# TG O-20:0_16:0_18:1

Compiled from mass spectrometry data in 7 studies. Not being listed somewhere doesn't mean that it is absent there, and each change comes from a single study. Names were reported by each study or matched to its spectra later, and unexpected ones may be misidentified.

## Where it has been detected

• liver (Mus musculus) — 5 studies
• HEK293 cells (Homo sapiens) — 1 study
• adrenal gland (Mus musculus) — 1 study
• blood plasma (Mus musculus) — 1 study
• liver tumor (Mus musculus) — 1 study
• pancreatic tumor cancer cells (Mus musculus) — 1 study
• blood plasma (Rattus norvegicus) — 1 study

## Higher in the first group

• blood plasma of rats fed a low-fat control diet; after meal vs before meal, control low-fat diet: 1.5x (n=10)